**nagA (N-acetylglucosamine-6-phosphate deacetylase) in Bacillus subtilis**

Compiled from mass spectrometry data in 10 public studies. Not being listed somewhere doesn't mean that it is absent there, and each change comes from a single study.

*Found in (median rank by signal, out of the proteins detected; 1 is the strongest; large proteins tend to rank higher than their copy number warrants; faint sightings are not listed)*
spores and germinating cells | no. 540 of 1500 (1 study)
pellicle biofilm | no. 880 of 2500 (1 study)
spores | no. 780 of 1300 (1 study)
cultured cells | no. 910 of 1700 (7 studies, 740 to 1100)

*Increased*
20 h vs 8 h of biofilm growth [pellicle biofilm of Bacillus subtilis NCIB 3610]: 1.5-fold (n=3)
32 h vs 8 h of biofilm growth [pellicle biofilm of Bacillus subtilis NCIB 3610]: 1.5-fold (n=3)